Title: Chlamydomonas reinhardtii HIS7 Imidazole glycerol phosphate synthase___(1 of 1) K01663 - glutamine amidotransferase / cyclase (HIS7)

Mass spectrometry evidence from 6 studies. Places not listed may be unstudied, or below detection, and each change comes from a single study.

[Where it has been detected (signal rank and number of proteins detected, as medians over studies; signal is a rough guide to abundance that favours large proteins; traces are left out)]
- cultured cells: rank 1000 of 2800 (5 studies, 870 to 1200)

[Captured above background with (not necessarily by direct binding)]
- anti-HA pull-downs from Chlamydomonas reinhardtii cells | HA-tagged uL5 pull-down (chloramphenicol) vs untagged control pull-down | 7x (n=3)
- anti-HA pull-downs from Chlamydomonas reinhardtii cells | HA-tagged uS3 pull-down (chloramphenicol) vs wild-type untagged control pull-down | quantified only in uS3 chloramphenicol (n=3)